**TG 18:3_44:6**

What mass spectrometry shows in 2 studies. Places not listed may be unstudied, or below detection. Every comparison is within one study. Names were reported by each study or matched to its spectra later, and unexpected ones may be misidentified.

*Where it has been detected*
* liver (Mus musculus) [1 study]
* liver tumor (Mus musculus) [1 study]

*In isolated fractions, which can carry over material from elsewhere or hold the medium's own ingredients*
* SH-SY5Y cells, endolysosomes (Homo sapiens) [1 study]

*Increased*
* liver of adult male C57BL/6N mice | high fat diet vs control diet, both PBS injected | 3.6x (n=4)